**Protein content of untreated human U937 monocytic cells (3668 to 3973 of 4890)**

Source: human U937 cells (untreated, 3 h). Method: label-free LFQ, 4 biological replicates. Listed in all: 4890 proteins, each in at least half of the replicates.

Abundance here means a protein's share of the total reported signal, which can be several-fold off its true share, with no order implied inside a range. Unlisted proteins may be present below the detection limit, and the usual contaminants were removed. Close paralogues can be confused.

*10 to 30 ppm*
ABHD16A (Phosphatidylserine lipase ABHD16A) [O95870]; ACOT9 (Acyl-coenzyme A thioesterase 9, mitochondrial) [Q9Y305]; ACOX1 (Peroxisomal acyl-coenzyme A oxidase 1) [Q15067]; ALAD (Delta-aminolevulinic acid dehydratase) [P13716]; ANAPC2 (Anaphase-promoting complex subunit 2) [Q9UJX6]; ANKS1A (Ankyrin repeat and SAM domain-containing protein 1A) [Q92625]; AP2S1 (AP-2 complex subunit sigma) [P53680]; APAF1 (Apoptotic protease-activating factor 1) [O14727]; ARFGAP3 (ADP-ribosylation factor GTPase-activating protein 3) [Q9NP61]; ARL2BP (ADP-ribosylation factor-like protein 2-binding protein) [Q9Y2Y0]; ARPC1A (Actin-related protein 2/3 complex subunit 1A) [Q92747]; ASCC2 (Activating signal cointegrator 1 complex subunit 2) [Q9H1I8]; ATE1 (Arginyl-tRNA--protein transferase 1) [O95260]; ATP2B1 (Plasma membrane calcium-transporting ATPase 1) [P20020]; ATRN (Attractin) [O75882]; BABAM2 (BRISC and BRCA1-A complex member 2) [Q9NXR7]; BAG1 (BAG family molecular chaperone regulator 1) [Q99933]; BAG3 (BAG family molecular chaperone regulator 3) [O95817]; BLOC1S2 (Biogenesis of lysosome-related organelles complex 1 subunit 2) [Q6QNY1]; BLOC1S3 (Biogenesis of lysosome-related organelles complex 1 subunit 3) [Q6QNY0]; BPTF (Nucleosome-remodeling factor subunit BPTF) [Q12830].
BRPF1 (Peregrin) [P55201]; BSDC1 (BSD domain-containing protein 1) [Q9NW68]; C11orf54 (Ester hydrolase C11orf54) [Q9H0W9]; C1orf122 (Uncharacterized protein C1orf122) [Q6ZSJ8]; C1orf52 (UPF0690 protein C1orf52) [Q8N6N3]; C2CD5 (C2 domain-containing protein 5) [Q86YS7]; CACTIN (Splicing factor Cactin) [Q8WUQ7]; CASC3 (Protein CASC3) [O15234]; CBLL1 (E3 ubiquitin-protein ligase Hakai) [Q75N03]; CBX2 (Chromobox protein homolog 2) [Q14781]; CC2D1B (Coiled-coil and C2 domain-containing protein 1B) [Q5T0F9]; CCDC59 (Thyroid transcription factor 1-associated protein 26) [Q9P031]; CCZ1/CCZ1B (Vacuolar fusion protein CCZ1 homolog) [P86791]; CD55 (Complement decay-accelerating factor) [P08174]; CD74 (HLA class II histocompatibility antigen gamma chain) [P04233]; CDC20 (Cell division cycle protein 20 homolog) [Q12834]; CDCA5 (Sororin) [Q96FF9]; CDCA8 (Borealin) [Q53HL2]; CEBPE (CCAAT/enhancer-binding protein epsilon) [Q15744]; CENPU (Centromere protein U) [Q71F23]; CEP85 (Centrosomal protein of 85 kDa) [Q6P2H3].
CHEK1 (Serine/threonine-protein kinase Chk1) [O14757]; CHEK2 (Serine/threonine-protein kinase Chk2) [O96017]; CHTF18 (Chromosome transmission fidelity protein 18 homolog) [Q8WVB6]; CIAO2A (Cytosolic iron-sulfur assembly component 2A) [Q9H5X1]; CIR1 (Corepressor interacting with RBPJ 1) [Q86X95]; CKS1B (Cyclin-dependent kinases regulatory subunit 1) [P61024]; CLIP2 (CAP-Gly domain-containing linker protein 2) [Q9UDT6]; CNOT10 (CCR4-NOT transcription complex subunit 10) [Q9H9A5]; CNOT9 (CCR4-NOT transcription complex subunit 9) [Q92600]; COPS7A (COP9 signalosome complex subunit 7a) [Q9UBW8]; CPNE2 (Copine-2) [Q96FN4]; CWC25 (Pre-mRNA-splicing factor CWC25 homolog) [Q9NXE8]; CXorf38 (Uncharacterized protein CXorf38) [Q8TB03]; DBT (Lipoamide acyltransferase component of branched-chain alpha-keto acid dehydrogenase complex, mitochondrial) [P11182]; DDX49 (Probable ATP-dependent RNA helicase DDX49) [Q9Y6V7]; DERL1 (Derlin-1) [Q9BUN8]; DLG1 (Disks large homolog 1) [Q12959]; DMAP1 (DNA methyltransferase 1-associated protein 1) [Q9NPF5]; DNAJC13 (DnaJ homolog subfamily C member 13) [O75165]; DVL2 (Segment polarity protein dishevelled homolog DVL-2) [O14641]; DYNC1LI2 (Cytoplasmic dynein 1 light intermediate chain 2) [O43237].
EED (Polycomb protein EED) [O75530]; EEPD1 (Endonuclease/exonuclease/phosphatase family domain-containing protein 1) [Q7L9B9]; EIF4E3 (Eukaryotic translation initiation factor 4E type 3) [Q8N5X7]; ELL (RNA polymerase II elongation factor ELL) [P55199]; ELMO2 (Engulfment and cell motility protein 2) [Q96JJ3]; ELOVL5 (Very long chain fatty acid elongase 5) [Q9NYP7]; EMB (Embigin) [Q6PCB8]; EML2 (Echinoderm microtubule-associated protein-like 2) [O95834]; EXOC7 (Exocyst complex component 7) [Q9UPT5]; EXOSC1 (Exosome complex component CSL4) [Q9Y3B2]; F13A1 (Coagulation factor XIII A chain) [P00488]; FAM210A (Protein FAM210A) [Q96ND0]; FCF1 (rRNA-processing protein FCF1 homolog) [Q9Y324]; FDX1 (Adrenodoxin, mitochondrial) [P10109]; FERMT1 (Fermitin family homolog 1) [Q9BQL6]; FES (Tyrosine-protein kinase Fes/Fps) [P07332]; FGD3 (FYVE, RhoGEF and PH domain-containing protein 3) [Q5JSP0]; FOXRED1 (FAD-dependent oxidoreductase domain-containing protein 1) [Q96CU9]; FPGS (Folylpolyglutamate synthase, mitochondrial) [Q05932]; FXN (Frataxin, mitochondrial) [Q16595]; FXR2 (RNA-binding protein FXR2) [P51116].
GDI1 (Rab GDP dissociation inhibitor alpha) [P31150]; GET4 (Golgi to ER traffic protein 4 homolog) [Q7L5D6]; GMIP (GEM-interacting protein) [Q9P107]; GON7 (EKC/KEOPS complex subunit GON7) [Q9BXV9]; GRAMD4 (GRAM domain-containing protein 4) [Q6IC98]; GRB10 (Growth factor receptor-bound protein 10) [Q13322]; GSK3A (Glycogen synthase kinase-3 alpha) [P49840]; GTF2H1 (General transcription factor IIH subunit 1) [P32780]; GTF2H3 (General transcription factor IIH subunit 3) [Q13889]; H2AC11/H2AJ/H2AC14/… (Histone H2A type 1) [P0C0S8]; HAUS4 (HAUS augmin-like complex subunit 4) [Q9H6D7]; HDHD2 (Haloacid dehalogenase-like hydrolase domain-containing protein 2) [Q9H0R4]; HERC4 (Probable E3 ubiquitin-protein ligase HERC4) [Q5GLZ8]; HIKESHI (Protein Hikeshi) [Q53FT3]; IGFBP7 (Insulin-like growth factor-binding protein 7) [Q16270]; IKBIP (Inhibitor of nuclear factor kappa-B kinase-interacting protein) [Q70UQ0]; JAK1 (Tyrosine-protein kinase JAK1) [P23458]; JUNB (Transcription factor JunB) [P17275]; KDM5C (Lysine-specific demethylase 5C) [P41229]; KNSTRN (Small kinetochore-associated protein) [Q9Y448]; LANCL2 (LanC-like protein 2) [Q9NS86].
LDLR (Low-density lipoprotein receptor) [P01130]; LGALS12 (Galectin-12) [Q96DT0]; LHPP (Phospholysine phosphohistidine inorganic pyrophosphate phosphatase) [Q9H008]; LMAN2L (VIP36-like protein) [Q9H0V9]; LPCAT3 (Lysophospholipid acyltransferase 5) [Q6P1A2]; MAN2B2 (Epididymis-specific alpha-mannosidase) [Q9Y2E5]; MCM3AP (Germinal-center associated nuclear protein) [O60318]; MED14 (Mediator of RNA polymerase II transcription subunit 14) [O60244]; MED25 (Mediator of RNA polymerase II transcription subunit 25) [Q71SY5]; MED27 (Mediator of RNA polymerase II transcription subunit 27) [Q6P2C8]; MED4 (Mediator of RNA polymerase II transcription subunit 4) [Q9NPJ6]; METTL2B/METTL2A (tRNA N(3)-cytidine methyltransferase METTL2B) [Q6P1Q9]; MFF (Mitochondrial fission factor) [Q9GZY8]; MGAT1 (Alpha-1,3-mannosyl-glycoprotein 2-beta-N-acetylglucosaminyltransferase) [P26572]; MICOS13 (MICOS complex subunit MIC13) [Q5XKP0]; MKLN1 (Muskelin) [Q9UL63]; MPHOSPH6 (M-phase phosphoprotein 6) [Q99547]; MRPL27 (Large ribosomal subunit protein bL27m) [Q9P0M9]; MRPL32 (Large ribosomal subunit protein bL32m) [Q9BYC8]; MRPS11 (Small ribosomal subunit protein uS11m) [P82912]; MVD (Diphosphomevalonate decarboxylase) [P53602].
NAF1 (H/ACA ribonucleoprotein complex non-core subunit NAF1) [Q96HR8]; NAV1 (Neuron navigator 1) [Q8NEY1]; NCBP2 (Nuclear cap-binding protein subunit 2) [P52298]; NDUFA7 (NADH dehydrogenase [ubiquinone] 1 alpha subcomplex subunit 7) [O95182]; NDUFS8 (NADH dehydrogenase [ubiquinone] iron-sulfur protein 8, mitochondrial) [O00217]; NEK7 (Serine/threonine-protein kinase Nek7) [Q8TDX7]; NHSL2 (NHS-like protein 2) [Q5HYW2]; NLE1 (Notchless protein homolog 1) [Q9NVX2]; NOP10 (H/ACA ribonucleoprotein complex subunit 3) [Q9NPE3]; NOTCH2 (Neurogenic locus notch homolog protein 2) [Q04721]; NT5C (5'(3')-deoxyribonucleotidase, cytosolic type) [Q8TCD5]; NT5C3A (Cytosolic 5'-nucleotidase 3A) [Q9H0P0]; NT5DC3 (5'-nucleotidase domain-containing protein 3) [Q86UY8]; NTMT1 (N-terminal Xaa-Pro-Lys N-methyltransferase 1) [Q9BV86]; NUB1 (NEDD8 ultimate buster 1) [Q9Y5A7]; NUBP2 (Cytosolic Fe-S cluster assembly factor NUBP2) [Q9Y5Y2]; NUMB (Protein numb homolog) [P49757]; OCRL (Inositol polyphosphate 5-phosphatase OCRL) [Q01968]; OSBPL3 (Oxysterol-binding protein-related protein 3) [Q9H4L5]; PAK4 (Serine/threonine-protein kinase PAK 4) [O96013]; PARVB (Beta-parvin) [Q9HBI1].
PCIF1 (mRNA (2'-O-methyladenosine-N(6)-)-methyltransferase) [Q9H4Z3]; PCYT1A (Choline-phosphate cytidylyltransferase A) [P49585]; PDK3 ([Pyruvate dehydrogenase (acetyl-transferring)] kinase isozyme 3, mitochondrial) [Q15120]; PHF8 (Histone lysine demethylase PHF8) [Q9UPP1]; PIAS1 (E3 SUMO-protein ligase PIAS1) [O75925]; PIK3C3 (Phosphatidylinositol 3-kinase catalytic subunit type 3) [Q8NEB9]; PIP4K2B (Phosphatidylinositol 5-phosphate 4-kinase type-2 beta) [P78356]; PLEKHF1 (Pleckstrin homology domain-containing family F member 1) [Q96S99]; PNKD (Probable thioesterase PNKD) [Q8N490]; PNKP (Bifunctional polynucleotide phosphatase/kinase) [Q96T60]; POGLUT1 (Protein O-glucosyltransferase 1) [Q8NBL1]; POLR1F (DNA-directed RNA polymerase I subunit RPA43) [Q3B726]; POLR2D (DNA-directed RNA polymerase II subunit RPB4) [O15514]; POLR3A (DNA-directed RNA polymerase III subunit RPC1) [O14802]; POLR3C (DNA-directed RNA polymerase III subunit RPC3) [Q9BUI4]; PPOX (Protoporphyrinogen oxidase) [P50336]; PPP3R1 (Calcineurin subunit B type 1) [P63098]; PRKCI (Protein kinase C iota type) [P41743]; PRPF18 (Pre-mRNA-splicing factor 18) [Q99633]; PRPF39 (Pre-mRNA-processing factor 39) [Q86UA1]; PRPSAP1 (Phosphoribosyl pyrophosphate synthase-associated protein 1) [Q14558].
PTP4A2/PTP4A1 (Protein tyrosine phosphatase type IVA 2) [Q12974]; PTPN9 (Tyrosine-protein phosphatase non-receptor type 9) [P43378]; PXN (Paxillin) [P49023]; QDPR (Dihydropteridine reductase) [P09417]; RABGAP1 (Rab GTPase-activating protein 1) [Q9Y3P9]; RAP1GAP2 (Rap1 GTPase-activating protein 2) [Q684P5]; RBBP9 (Serine hydrolase RBBP9) [O75884]; REEP6 (Receptor expression-enhancing protein 6) [Q96HR9]; RINT1 (RAD50-interacting protein 1) [Q6NUQ1]; RIOX1 (Ribosomal oxygenase 1) [Q9H6W3]; RNF181 (E3 ubiquitin-protein ligase RNF181) [Q9P0P0]; RNGTT (mRNA-capping enzyme) [O60942]; RPL26L1 (Ribosomal protein uL24-like) [Q9UNX3]; RPP40 (Ribonuclease P protein subunit p40) [O75818]; S100A9 (Protein S100-A9) [P06702]; SCARB1 (Scavenger receptor class B member 1) [Q8WTV0]; SCYL2 (SCY1-like protein 2) [Q6P3W7]; SFXN4 (Sideroflexin-4) [Q6P4A7]; SGF29 (SAGA-associated factor 29) [Q96ES7]; SIGMAR1 (Sigma non-opioid intracellular receptor 1) [Q99720]; SIKE1 (Suppressor of IKBKE 1) [Q9BRV8].
SKA3 (Spindle and kinetochore-associated protein 3) [Q8IX90]; SLC25A19 (Mitochondrial thiamine pyrophosphate carrier) [Q9HC21]; SLC35F6 (Solute carrier family 35 member F6) [Q8N357]; SLC66A2 (Solute carrier family 66 member 2) [Q8N2U9]; SLC7A1 (High affinity cationic amino acid transporter 1) [P30825]; SMAD2 (Mothers against decapentaplegic homolog 2) [Q15796]; SMIM12 (Small integral membrane protein 12) [Q96EX1]; SNF8 (Vacuolar-sorting protein SNF8) [Q96H20]; SPNS1 (Protein spinster homolog 1) [Q9H2V7]; SPTLC2 (Serine palmitoyltransferase 2) [O15270]; SQLE (Squalene monooxygenase) [Q14534]; STAT6 (Signal transducer and activator of transcription 6) [P42226]; STX18 (Syntaxin-18) [Q9P2W9]; SUPT4H1 (Transcription elongation factor SPT4) [P63272]; SYNGR2 (Synaptogyrin-2) [O43760]; SYNRG (Synergin gamma) [Q9UMZ2]; TAB1 (TGF-beta-activated kinase 1 and MAP3K7-binding protein 1) [Q15750]; TAF6 (Transcription initiation factor TFIID subunit 6) [P49848]; TATDN1 (Deoxyribonuclease TATDN1) [Q6P1N9]; TBC1D23 (TBC1 domain family member 23) [Q9NUY8]; TBC1D9B (TBC1 domain family member 9B) [Q66K14].
TFCP2 (Alpha-globin transcription factor CP2) [Q12800]; TFDP1 (Transcription factor Dp-1) [Q14186]; TMEM263 (Transmembrane protein 263) [Q8WUH6]; TMEM87A (Transmembrane protein 87A) [Q8NBN3]; TOMM7 (Mitochondrial import receptor subunit TOM7 homolog) [Q9P0U1]; TOPBP1 (DNA topoisomerase 2-binding protein 1) [Q92547]; TOX4 (TOX high mobility group box family member 4) [O94842]; TPM2 (Tropomyosin beta chain) [P07951]; TRABD (TraB domain-containing protein) [Q9H4I3]; TRAM1 (Translocating chain-associated membrane protein 1) [Q15629]; TRERF1 (Transcriptional-regulating factor 1) [Q96PN7]; TRIM26 (Tripartite motif-containing protein 26) [Q12899]; TRUB1 (Pseudouridylate synthase TRUB1) [Q8WWH5]; UBE2E1 (Ubiquitin-conjugating enzyme E2 E1) [P51965]; UBE2G2 (Ubiquitin-conjugating enzyme E2 G2) [P60604]; UBE2Z (Ubiquitin-conjugating enzyme E2 Z) [Q9H832]; UBXN6 (UBX domain-containing protein 6) [Q9BZV1]; URB2 (Unhealthy ribosome biogenesis protein 2 homolog) [Q14146]; USP16 (Ubiquitin carboxyl-terminal hydrolase 16) [Q9Y5T5]; VARS2 (Valine--tRNA ligase, mitochondrial) [Q5ST30]; VPS39 (Vam6/Vps39-like protein) [Q96JC1].
VPS53 (Vacuolar protein sorting-associated protein 53 homolog) [Q5VIR6]; WDR6 (tRNA (34-2'-O)-methyltransferase regulator WDR6) [Q9NNW5]; XPC (DNA repair protein complementing XP-C cells) [Q01831]; XRCC4 (DNA repair protein XRCC4) [Q13426]; YEATS4 (YEATS domain-containing protein 4) [O95619]; ZC3H7A (Zinc finger CCCH domain-containing protein 7A) [Q8IWR0]; ZC3H8 (Zinc finger CCCH domain-containing protein 8) [Q8N5P1]; ZFC3H1 (Zinc finger C3H1 domain-containing protein) [O60293]; ZNF185 (Zinc finger protein 185) [O15231]; ZNF22 (Zinc finger protein 22) [P17026]; ZNF384 (Zinc finger protein 384) [Q8TF68]; ZNF592 (Zinc finger protein 592) [Q92610].

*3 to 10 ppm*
AGO3 (Protein argonaute-3) [Q9H9G7]; AGPAT3 (1-acyl-sn-glycerol-3-phosphate acyltransferase gamma) [Q9NRZ7]; AGPAT5 (1-acyl-sn-glycerol-3-phosphate acyltransferase epsilon) [Q9NUQ2]; AKT1 (RAC-alpha serine/threonine-protein kinase) [P31749]; ARHGAP11A (Rho GTPase-activating protein 11A) [Q6P4F7]; ARL6IP6 (ADP-ribosylation factor-like protein 6-interacting protein 6) [Q8N6S5]; BBX (HMG box transcription factor BBX) [Q8WY36]; BCAP29 (B-cell receptor-associated protein 29) [Q9UHQ4]; CDC26 (Anaphase-promoting complex subunit CDC26) [Q8NHZ8]; CDK9 (Cyclin-dependent kinase 9) [P50750]; CGAS (Cyclic GMP-AMP synthase) [Q8N884]; COG7 (Conserved oligomeric Golgi complex subunit 7) [P83436]; CRACR2A (EF-hand calcium-binding domain-containing protein 4B) [Q9BSW2].
CTH (Cystathionine gamma-lyase) [P32929]; DAXX (Death domain-associated protein 6) [Q9UER7]; DNAJC21 (DnaJ homolog subfamily C member 21) [Q5F1R6]; DPYD (Dihydropyrimidine dehydrogenase [NADP(+)]) [Q12882]; EMC3 (ER membrane protein complex subunit 3) [Q9P0I2]; ERLEC1 (Endoplasmic reticulum lectin 1) [Q96DZ1]; FBXO22 (F-box only protein 22) [Q8NEZ5]; GINS1 (DNA replication complex GINS protein PSF1) [Q14691]; GINS2 (DNA replication complex GINS protein PSF2) [Q9Y248]; GPATCH11 (G patch domain-containing protein 11) [Q8N954]; GPS2 (G protein pathway suppressor 2) [Q13227]; ITPR1 (Inositol 1,4,5-trisphosphate-gated calcium channel ITPR1) [Q14643]; JMJD6 (Bifunctional arginine demethylase and lysyl-hydroxylase JMJD6) [Q6NYC1].
MAPT (Microtubule-associated protein tau) [P10636]; MBLAC2 (Acyl-coenzyme A thioesterase MBLAC2) [Q68D91]; MITD1 (MIT domain-containing protein 1) [Q8WV92]; MOSPD2 (Motile sperm domain-containing protein 2) [Q8NHP6]; MRPL14 (Large ribosomal subunit protein uL14m) [Q6P1L8]; MRPL20 (Large ribosomal subunit protein bL20m) [Q9BYC9]; MRPL9 (Large ribosomal subunit protein bL9m) [Q9BYD2]; MRPS14 (Small ribosomal subunit protein uS14m) [O60783]; MSRB3 (Methionine-R-sulfoxide reductase B3) [Q8IXL7]; NDUFA2 (NADH dehydrogenase [ubiquinone] 1 alpha subcomplex subunit 2) [O43678]; NDUFS5 (NADH dehydrogenase [ubiquinone] iron-sulfur protein 5) [O43920]; NKTR (NK-tumor recognition protein) [P30414]; PHACTR2 (Phosphatase and actin regulator 2) [O75167].
PHAX (Phosphorylated adapter RNA export protein) [Q9H814]; PMS1 (PMS1 protein homolog 1) [P54277]; PPP1R11 (E3 ubiquitin-protein ligase PPP1R11) [O60927]; PPP2R5E (Serine/threonine-protein phosphatase 2A 56 kDa regulatory subunit epsilon isoform) [Q16537]; PRKAB1 (5'-AMP-activated protein kinase subunit beta-1) [Q9Y478]; Q6ZSR9 (Uncharacterized protein FLJ45252); RBM5 (RNA-binding protein 5) [P52756]; RBM7 (RNA-binding protein 7) [Q9Y580]; RMI2 (RecQ-mediated genome instability protein 2) [Q96E14]; RNF214 (RING finger protein 214) [Q8ND24]; RSRC1 (Serine/Arginine-related protein 53) [Q96IZ7]; RSRC2 (Arginine/serine-rich coiled-coil protein 2) [Q7L4I2]; RXRB (Retinoic acid receptor RXR-beta) [P28702].
SCAF1 (Splicing factor, arginine/serine-rich 19) [Q9H7N4]; SREK1IP1 (Protein SREK1IP1) [Q8N9Q2]; SSBP3/SSBP2 (Single-stranded DNA-binding protein 3) [Q9BWW4]; TAF7 (Transcription initiation factor TFIID subunit 7) [Q15545]; TDP2 (Tyrosyl-DNA phosphodiesterase 2) [O95551]; TLK1 (Serine/threonine-protein kinase tousled-like 1) [Q9UKI8]; TMEM201 (Transmembrane protein 201) [Q5SNT2]; TOR1B (Torsin-1B) [O14657]; TRAPPC5 (Trafficking protein particle complex subunit 5) [Q8IUR0]; TRIM65 (E3 ubiquitin-protein ligase TRIM65) [Q6PJ69]; UBAC2 (Ubiquitin-associated domain-containing protein 2) [Q8NBM4].